# TG 22:5_38:7

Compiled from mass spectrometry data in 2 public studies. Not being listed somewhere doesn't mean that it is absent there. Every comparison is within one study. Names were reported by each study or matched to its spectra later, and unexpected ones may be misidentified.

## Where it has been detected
liver (Mus musculus): 1 study
liver tumor (Mus musculus): 1 study

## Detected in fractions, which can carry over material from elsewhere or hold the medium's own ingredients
SH-SY5Y cells, endolysosomes (Homo sapiens): 1 study

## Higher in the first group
high fat diet vs control diet, both PBS injected — liver of adult male C57BL/6N mice — 8.1-fold (n=4)